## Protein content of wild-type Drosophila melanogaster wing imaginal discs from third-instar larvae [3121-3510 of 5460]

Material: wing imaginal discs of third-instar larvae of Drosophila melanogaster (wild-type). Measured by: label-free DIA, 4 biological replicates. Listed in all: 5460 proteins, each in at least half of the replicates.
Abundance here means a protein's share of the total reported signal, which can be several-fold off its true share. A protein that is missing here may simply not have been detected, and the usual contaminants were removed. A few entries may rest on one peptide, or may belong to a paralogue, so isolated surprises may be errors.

Dmel\CG9578 TIP41-like protein	28 ppm
gig Gigas, isoform A	28 ppm
Kdm4A Probable lysine-specific demethylase 4A	28 ppm
Rtel1 Regulator of telomere elongation helicase 1 homolog	28 ppm
Arl5 ADP-ribosylation factor-like 5	28 ppm
Sec5 Exocyst complex component 2	28 ppm
EG:22E5.7 GH10944p	28 ppm
Diap1 Death-associated inhibitor of apoptosis 1	28 ppm
comt/Nsf2 Vesicle-fusing ATPase 1	28 ppm
gw Protein Gawky	28 ppm
Dmel\CG12279 Sulfurtransferase	28 ppm
Eaf6 Chromatin modification-related protein MEAF6	27 ppm
BcDNA:RE11532 RE11532p	27 ppm
hep Dual specificity mitogen-activated protein kinase kinase hemipterous	27 ppm
heca Headcase protein	27 ppm
Rel Nuclear factor NF-kappa-B p110 subunit	27 ppm
Acox3 Acyl-coenzyme A oxidase	27 ppm
Cpr47Eb Cuticular protein 47Eb	27 ppm
Scox AT19154p	27 ppm
Jra Transcription factor Jra	27 ppm
ssp2 LD42058p	27 ppm
Nkap NF-kappa-B-activating protein	27 ppm
Pi4KIIalpha Phosphatidylinositol 4-kinase type 2	27 ppm
Sry-beta Serendipity locus protein beta	27 ppm
Cht5 Chitinase 5	27 ppm
BcDNA:GH03108 DnaJ homolog subfamily C member 21	27 ppm
Dmel\CG3735 Uncharacterized protein, isoform A	27 ppm
U2A Probable U2 small nuclear ribonucleoprotein A'	27 ppm
ast Protein asteroid	27 ppm
Slip1 Slo-interacting protein 1	27 ppm
zfh2 Zinc finger protein 2	27 ppm
Rrp7 LD29822p	27 ppm
Regnase-1 LD08718p	27 ppm
EndoB Endophilin B, isoform A	27 ppm
BcDNA:LD21969 AT31036p	27 ppm
fw Furrowed, isoform A	27 ppm
whd carnitine O-palmitoyltransferase	27 ppm
Dmel\CG18048 tRNA:m(4)X modification enzyme TRM13	27 ppm
Idgf2 Chitinase-like protein Idgf2	27 ppm
homer Homer, isoform E	27 ppm
Cog3 Conserved oligomeric Golgi complex subunit 3	27 ppm
Ect3 Beta-galactosidase	27 ppm
ced-6 PTB domain-containing adapter protein ced-6	27 ppm
Dmel\CG17807 Alkylated DNA repair protein alkB homolog 8	27 ppm
Smox Mothers against decapentaplegic homolog	27 ppm
MTPAP Poly(A) RNA polymerase, mitochondrial	27 ppm
Trm7-32 tRNA (cytidine(32)-2'-O)-methyltransferase	27 ppm
PhKgamma phosphorylase kinase	27 ppm
D19B Uncharacterized protein	27 ppm
Dmel\CG11854 Protein takeout	27 ppm
by Blistery, isoform A	27 ppm
Atg7 Ubiquitin-like modifier-activating enzyme ATG7	27 ppm
veli Protein lin-7 homolog	27 ppm
Psc Polycomb group protein Psc	27 ppm
nyo FI18240p1	27 ppm
mRpL54 Large ribosomal subunit protein mL54	27 ppm
Svil Supervillin, isoform AE	27 ppm
EMC2B ER membrane protein complex subunit 2	27 ppm
EloA Transcription elongation factor B polypeptide 3	27 ppm
stac Protein unc-13 homolog 4B	26 ppm
Indy Protein I'm not dead yet	26 ppm
NimB2 HL01444p	26 ppm
Sms Spermine synthase, isoform D	26 ppm
BVR TA01656p1	26 ppm
Unc-115a Uncoordinated 115a, isoform B	26 ppm
Taz Tafazzin	26 ppm
CLIP-190 Restin homolog	26 ppm
Raf Raf homolog serine/threonine-protein kinase Raf	26 ppm
ome Venom dipeptidyl peptidase 4	26 ppm
Arf6 ADP-ribosylation factor 6	26 ppm
Pka-R2 cAMP-dependent protein kinase type II regulatory subunit	26 ppm
CG31879 LD45607p	26 ppm
Dmel\CG5958 MIP26555p1	26 ppm
ifc Sphingolipid delta(4)-desaturase DES1	26 ppm
Dmel\CG14200 Uncharacterized protein, isoform A	26 ppm
yellow-b Protein yellow	26 ppm
CG10977 Uncharacterized protein, isoform F	26 ppm
AlkB AlkB, isoform A	26 ppm
PAPLA1 LD21067p	26 ppm
Dmel\CG16953 GH12359p	26 ppm
Fili Fish-lips, isoform E	26 ppm
Cyp9c1 Cytochrome P450 9c1	26 ppm
Dmel\CG32719 C2H2-type domain-containing protein	26 ppm
Nsun6 FI01826p	26 ppm
mRRF1 Ribosome-recycling factor, mitochondrial	26 ppm
clt Cricklet	26 ppm
RhoGAP5A Rho GTPase activating protein at 5A, isoform A	26 ppm
MICAL-like LD45758p	26 ppm
Polr3C DNA-directed RNA polymerase III subunit RPC3	26 ppm
Mpi mannose-6-phosphate isomerase	26 ppm
Ptp10D Tyrosine-protein phosphatase 10D	26 ppm
SDS3 FI07430p	26 ppm
MSBP LD12946p	26 ppm
fidipidine Coiled-coil domain-containing protein 93	26 ppm
Dmel\CG12576 RE18169p	26 ppm
bsd non-specific serine/threonine protein kinase	26 ppm
RhoGAP15B Rho GTPase activating protein at 15B, isoform C	26 ppm
H Protein hairless	26 ppm
Dmel\CG10376 SD03870p	26 ppm
Parg Poly(ADP-ribose) glycohydrolase	26 ppm
aurA Aurora kinase	26 ppm
Yif1 Yip1d-interacting factor 1, isoform C	26 ppm
CG17486 Asparagine synthetase domain-containing protein CG17486	26 ppm
fs(1)K10 DNA-binding protein K10	26 ppm
LeuRS-m leucine--tRNA ligase	26 ppm
Cdc14 protein-tyrosine-phosphatase	26 ppm
hmw Protein hemingway	26 ppm
Pss Phosphatidylserine synthase	26 ppm
SCCRO DCN1-like protein 1	26 ppm
Dim1 Thioredoxin-like protein	26 ppm
armi Probable RNA helicase armi	26 ppm
rswl Mitochondrial ribonuclease P protein 1 homolog	26 ppm
Dmel\CG5986 LD03179p	26 ppm
klar Klarsicht protein	26 ppm
eIF3j Eukaryotic translation initiation factor 3 subunit J	26 ppm
Dmel\CG5026 LD06050p	26 ppm
rop-1 GH25737p	26 ppm
Dmel\CG5447 Ras modification protein ERF4	26 ppm
CdGAPr GTPase-activating protein CdGAPr	26 ppm
nmo Mitogen-activated protein kinase	26 ppm
TrpRS-m tryptophan--tRNA ligase	26 ppm
Hpd 4-hydroxyphenylpyruvate dioxygenase	26 ppm
Cmtr1 Cap-specific mRNA (nucleoside-2'-O-)-methyltransferase 1	26 ppm
Dmel\CG3704 GPN-loop GTPase	26 ppm
Atg2 Autophagy-related 2, isoform A	26 ppm
Rpe Ribulose-phosphate 3-epimerase	26 ppm
UbcE2M Nedd8-conjugating enzyme UbcE2M	26 ppm
osi Electron transfer flavoprotein regulatory factor 1 homolog	26 ppm
RecQ5 DNA helicase	26 ppm
Spindly Spindly	26 ppm
Cwc25 Cwc25	25 ppm
stau Maternal effect protein staufen	25 ppm
nonC Serine/threonine-protein kinase Smg1	25 ppm
Ppcs Phosphopantothenoylcysteine synthetase, isoform C	25 ppm
CG3634 Protein ST7 homolog	25 ppm
mRpL42 Mitochondrial ribosomal protein L42, isoform A	25 ppm
Pli Protein pellino	25 ppm
barc Barricade, isoform A	25 ppm
Dmel\CG1344 Uncharacterized protein, isoform A	25 ppm
Tsp3A Tetraspanin	25 ppm
Dmel\CG3520 FI21439p1	25 ppm
TTLL12 LD38689p	25 ppm
Dmel\CG13917 GH15728p	25 ppm
Pc Polycomb group protein Pc	25 ppm
Dmel\CG5001 FI02090p	25 ppm
Dmel\CG11396 RE19263p	25 ppm
Wee1 Wee1-like protein kinase	25 ppm
mthl5 Probable G-protein coupled receptor Mth-like 5	25 ppm
Treh Trehalase	25 ppm
obst-B BcDNA.GH02976	25 ppm
fliI Protein flightless-1	25 ppm
GstE12 Glutathione S transferase E12, isoform A	25 ppm
Tim14 Mitochondrial import inner membrane translocase subunit TIM14	25 ppm
Dmel\CG5131 Mitochondrial inner membrane protease ATP23	25 ppm
Dora Zinc finger SWIM domain-containing protein 8 homolog	25 ppm
Hml Hemolectin, isoform A	25 ppm
CG13588 RNase NYN domain-containing protein	25 ppm
Amph Amphiphysin	25 ppm
Kdm4B Probable lysine-specific demethylase 4B	25 ppm
Prp18 Pre-mRNA-splicing factor 18	25 ppm
CG40228 Transcription elongation factor 1 homolog	25 ppm
LManI Alpha-mannosidase	25 ppm
Pcf11 Pre-mRNA cleavage complex 2 protein Pcf11	25 ppm
Lpt HL01030p	25 ppm
mTerf5 Transcription termination factor 5, mitochondrial	25 ppm
ZnT49B Proton-coupled zinc antiporter SLC30A9, mitochondrial	25 ppm
Rip11 Rab11 interacting protein, isoform A	25 ppm
Dmel\CG2794 Carbohydrate kinase PfkB domain-containing protein	25 ppm
Orct2 Organic cation transporter-like protein	25 ppm
Scm Polycomb protein Scm	25 ppm
Dmel\CG12945 FI11941p	25 ppm
Fatp1 Fatty acid transport protein 1, isoform F	25 ppm
kin17 FI03293p	25 ppm
kcc Kazachoc, isoform G	25 ppm
Dmel\CG8547 Uncharacterized protein, isoform C	25 ppm
BcDNA:RH54117 Uncharacterized protein, isoform C	25 ppm
Blm RecQ-like DNA helicase Blm	25 ppm
Cirl Latrophilin Cirl	25 ppm
beta-Man Beta-Mannosidase, isoform A	25 ppm
sud1 Prolyl 3-hydroxylase sudestada1	25 ppm
Adi1 Acireductone dioxygenase	25 ppm
CG1657 Receptor-mediated endocytosis protein 6 homolog	25 ppm
Dci Dodecenoyl-CoA delta-isomerase	25 ppm
sicily NADH dehydrogenase (ubiquinone) complex I, assembly factor 6 homolog	25 ppm
Dmel\CG11964 LD41978p	24 ppm
wus DnaJ homolog subfamily C member 22	24 ppm
PDZ-GEF Dizzy isoform AII	24 ppm
p115 General vesicular transport factor p115	24 ppm
Dmel\CG8097 RE16047p	24 ppm
Mocs1 Molybdenum cofactor biosynthesis protein 1	24 ppm
Epp Ecdysteroid-phosphate phosphatase	24 ppm
vimar GTPase-GDP dissociation stimulator vimar	24 ppm
Skp2 S-phase kinase-associated protein 2, isoform A	24 ppm
Dmel\CG13126 RE01590p	24 ppm
EG:39E1.2 EG:39E1.2 protein	24 ppm
mri AT10158p	24 ppm
IPP LD06095p	24 ppm
yellow-e RE55542p	24 ppm
TAF1C-like LD41005p	24 ppm
JhI-21 Amino acid transporter protein JHI-21	24 ppm
Hira Protein HIRA homolog	24 ppm
aus Argus, isoform A	24 ppm
Pdk1 3-phosphoinositide-dependent protein kinase 1	24 ppm
blp Mitochondrial import inner membrane translocase subunit Tim16	24 ppm
Dmel\CG4230 Uncharacterized protein, isoform C	24 ppm
Suv3 ATP-dependent RNA helicase SUV3 homolog, mitochondrial	24 ppm
scb Integrin alpha-PS3	24 ppm
sax receptor protein serine/threonine kinase	24 ppm
Abcd1 ATP-binding cassette sub-family D member 1	24 ppm
pall FI06792p	24 ppm
Fur1 Furin-like protease 1, isoforms 1/1-X/2	24 ppm
Dmel\CG12091 Protein phosphatase	24 ppm
GAPsec TBC1 domain family member 13	24 ppm
Dmel\CG14647 BTB domain-containing protein	24 ppm
Ziz Zizimin, isoform K	24 ppm
Pez Pez, isoform A	24 ppm
Ugt36D1 UDP-glucuronosyltransferase	24 ppm
PPP4R2r Serine/threonine-protein phosphatase 4 regulatory subunit 2	24 ppm
CG12084 Protein zer-1 homolog	24 ppm
Ist1 IST1 homolog	24 ppm
ECSIT Evolutionarily conserved signaling intermediate in Toll pathway, mitochondrial	24 ppm
CG18473 Phosphotriesterase-related protein	24 ppm
ksh Protein kish	24 ppm
Rbcn-3B Rabconnectin-3B, isoform A	24 ppm
Rab21 Ras-related protein Rab-21	24 ppm
hng1 CG9437 protein	24 ppm
TfIIEbeta Transcription initiation factor IIE subunit beta	24 ppm
GalT1 Hexosyltransferase	24 ppm
BcDNA:GH05582 Bloated, isoform D	24 ppm
Arp5 Actin-related protein 5	24 ppm
Pfdn2 Probable prefoldin subunit 2	24 ppm
mdy O-acyltransferase	24 ppm
BEST:GH22856 Glycogen debranching enzyme	24 ppm
Dmel\CG8001 Uncharacterized protein, isoform A	24 ppm
CG12167 Uncharacterized protein, isoform D	24 ppm
CG18546 Uncharacterized protein, isoform B	24 ppm
CG33331 Phosphatidate cytidylyltransferase, mitochondrial	24 ppm
Kdsr 3-dehydrosphinganine reductase	24 ppm
Nak Numb-associated kinase, isoform A	24 ppm
Abcd3 ATP-binding cassette sub-family D member 3	24 ppm
Dmel\CG17715 LP09246p	24 ppm
Dmel\CG4872 Ketimine reductase mu-crystallin	24 ppm
Dmel\CG3358 Deoxyribonuclease TATDN1	24 ppm
sws Neuropathy target esterase sws	24 ppm
Alg9 Alpha-1,2-mannosyltransferase Alg9	24 ppm
Vajk2 RH04334p	24 ppm
Dmel\CG2924 LD28546p	24 ppm
CycT Cyclin-T	24 ppm
Cog1 Conserved oligomeric Golgi complex subunit 1	24 ppm
chico Insulin receptor substrate 1	24 ppm
PDCD-5 GEO07442p1	24 ppm
Polr3H DNA-directed RNA polymerase III subunit RPC8	24 ppm
Mvb12 Multivesicular body subunit 12A	24 ppm
Hmg-2 High mobility group protein 2	24 ppm
Hmt-1 ATP-binding cassette sub-family B member 6	24 ppm
RasGAP1 GTPase-activating protein	24 ppm
Tnpo-SR Transportin-3	24 ppm
CG3430 Mini-chromosome maintenance complex-binding protein	24 ppm
Pgant3 Polypeptide N-acetylgalactosaminyltransferase 3	23 ppm
serp FI03450p	23 ppm
Zw10 Centromere/kinetochore protein zw10	23 ppm
Tep3 TEP1-F	23 ppm
Liprin-alpha Liprin-alpha, isoform E	23 ppm
DS01368.1 RE25285p	23 ppm
CaMKI Calcium/calmodulin dependent protein kinase I	23 ppm
GalT4 LD29807p	23 ppm
Sap-r BcDNA.GH08312	23 ppm
Cht11 Chitinase 11	23 ppm
IntS6 Integrator complex subunit 6	23 ppm
Boh1 Buddy of Hmr 1	23 ppm
CG42673 Capon-like protein	23 ppm
MrgBP MRG/MORF4L binding protein	23 ppm
MESR6 Misexpression suppressor of ras 6, isoform B	23 ppm
Dmel\CG11309 LD40450p	23 ppm
Dmel\CG42672 Ankyrin repeat-rich membrane spanning, isoform P	23 ppm
cg15011 LD05244p	23 ppm
RtGEF Rho-type guanine nucleotide exchange factor, isoform F	23 ppm
nSMase Putative neutral sphingomyelinase	23 ppm
Usp1 BcDNA.LD22910	23 ppm
Rnmt mRNA cap guanine-N(7) methyltransferase	23 ppm
Vamp7 Vesicle-associated membrane protein 7	23 ppm
Mettl14 N(6)-adenosine-methyltransferase non-catalytic subunit METTL14	23 ppm
LPCAT Lysophosphatidylcholine acyltransferase	23 ppm
gwl Greatwall, isoform A	23 ppm
Dmel\CG13603 GH22341p	23 ppm
E(z) Histone-lysine N-methyltransferase E(z)	23 ppm
ca Claret, isoform A	23 ppm
Cpr64Ad Cuticular protein 64Ad	23 ppm
Dmel\CG8379 LD33793p	23 ppm
Dmel\CG13671 GH24192p	23 ppm
Sgip1 AT02057p	23 ppm
MED24 Mediator of RNA polymerase II transcription subunit 24	23 ppm
Dmel\CG11069 LD11139p	23 ppm
Cisd CDGSH iron-sulfur domain protein	23 ppm
CycC Cyclin-C	23 ppm
Dmel\CG1951 LD39455p	23 ppm
CG30491 NADP-retinol dehydrogenase	23 ppm
Dmel\CG3342 GH18625p	23 ppm
Smyd4-1 SET and MYND domain containing, class 4, member 1, isoform B	23 ppm
mRpL14 60S ribosomal protein L23	23 ppm
PIG-O GPI ethanolamine phosphate transferase 3	23 ppm
foi Zinc transporter foi	23 ppm
Dmel\CG15439 LD43150p	23 ppm
Mpcp1 Phosphate carrier protein, mitochondrial	23 ppm
corn Cornetto, isoform C	23 ppm
Det Deterin	23 ppm
frj Membrane-bound acylglycerophosphatidylinositol O-acyltransferase frj	23 ppm
Gos28 Golgi SNAP receptor complex member 1	23 ppm
inc Insomniac, isoform B	23 ppm
Dmel\CG43317 Uncharacterized protein	23 ppm
Dmel\CG42487 Uncharacterized protein	23 ppm
rtet BcDNA.LD28419	23 ppm
Spn43Aa Serpin 43Aa	23 ppm
CG9416-PA FXNA-like protease	23 ppm
CalpC/CalpB/CalpA Calpain-C	23 ppm
Dmel\CG10005 RE59626p	23 ppm
mal Molybdenum cofactor sulfurase	23 ppm
Panx Protein panoramix	23 ppm
Atg17 Autophagy-related 17, isoform B	22 ppm
cyst Cysts, isoform C	22 ppm
Dbp45A Probable ATP-dependent RNA helicase Dbp45A	22 ppm
Cdc2rk Cdc2-related kinase	22 ppm
Clc Clathrin light chain	22 ppm
Gem3 RNA helicase	22 ppm
BcDNA:LD29015 Uncharacterized protein, isoform C	22 ppm
tud Protein tudor	22 ppm
tth SD08423p	22 ppm
Pax Paxillin, isoform F	22 ppm
Sirt1 NAD-dependent histone deacetylase sirtuin-1	22 ppm
Nox NADPH oxidase, isoform C	22 ppm
Sec10 Exocyst complex component 5	22 ppm
Ube3a HECT-type E3 ubiquitin transferase	22 ppm
jagn Protein jagunal	22 ppm
LpR1 Lipophorin receptor 1, isoform K	22 ppm
Dok Insulin receptor substrate 1	22 ppm
Dmel\CG12320 Protein AAR2 homolog	22 ppm
Trf2 TATA box-binding protein-like 1	22 ppm
CG32486 Zinc finger TRAF-type-containing protein 1 homolog	22 ppm
Dmel\CG1847 Uncharacterized protein, isoform D	22 ppm
xmas Protein xmas	22 ppm
Dmel\CG18528 RE57978p	22 ppm
Dmel\CG14721 thiamine diphosphokinase	22 ppm
Taf12 Transcription initiation factor TFIID subunit 12	22 ppm
Gug Grunge, isoform J	22 ppm
Atg16 Autophagy-related 16, isoform F	22 ppm
CG9004 Nucleolar MIF4G domain-containing protein 1 homolog	22 ppm
Miga Mitoguardin	22 ppm
Ubqn Ubiquilin-like protein	22 ppm
daed Daedalus, isoform A	22 ppm
Orc1 Origin recognition complex subunit 1	22 ppm
Arc1 Activity-regulated cytoskeleton associated protein 1	22 ppm
Mondo LD38259p	22 ppm
Mt2 Methyltransferase 2, isoform C	22 ppm
Dmel\CG10979 LD10772p	22 ppm
DCAF12 DDB1- and CUL4-associated factor 12 homolog	22 ppm
Dmel\CG11158 RH22417p	22 ppm
Dmel\CG16989 HEAT repeat-containing protein 6	22 ppm
mRpS29 Small ribosomal subunit protein mS29	22 ppm
Grip163 Grip163	22 ppm
AC GH08173p	22 ppm
CG2061 LanC-like protein 3 homolog	22 ppm
pasha LD23072p	22 ppm
Wrb AT11343p	22 ppm
CUT8 FI02826p	22 ppm
mrt Martik, isoform A	22 ppm
Dmel\CG7889 FI07229p	22 ppm
por Protein-serine O-palmitoleoyltransferase porcupine	22 ppm
dj-1beta Protein dj-1beta	22 ppm
MESK2 GH09802p	22 ppm
Cdc37 Hsp90 co-chaperone Cdc37	22 ppm
AlaRS-m Alanine--tRNA ligase, mitochondrial	22 ppm
Dmel\CG7692 Uncharacterized protein, isoform A	22 ppm
GCC185 FI04457p	22 ppm
FAM21 WASH complex subunit 2	22 ppm
raskol Ras GTPase-activating protein raskol	22 ppm
olf413 MOXD1 homolog 2	22 ppm
10737 Uncharacterized protein, isoform T	22 ppm
mRF1 LD18447p	22 ppm
dgt6 Augmin complex subunit dgt6	22 ppm
Motor Protein movement modulator	22 ppm
Dmel\CG5850 Uncharacterized protein, isoform G	22 ppm
EDTP Egg-derived tyrosine phosphatase, isoform C	22 ppm
CAP CAP, isoform AC	22 ppm
Dmel\CG17109 N-acyl-aliphatic-L-amino acid amidohydrolase	22 ppm
GlcAT-I Galactosylgalactosylxylosylprotein 3-beta-glucuronosyltransferase I	22 ppm
Dmel\CG3008 Serine/threonine-protein kinase RIO3	22 ppm
11723 LD29420p	22 ppm
WASp RE12101p	22 ppm
Ugt316A1 LD38128p	22 ppm
fmt Fiery mountain, isoform D	22 ppm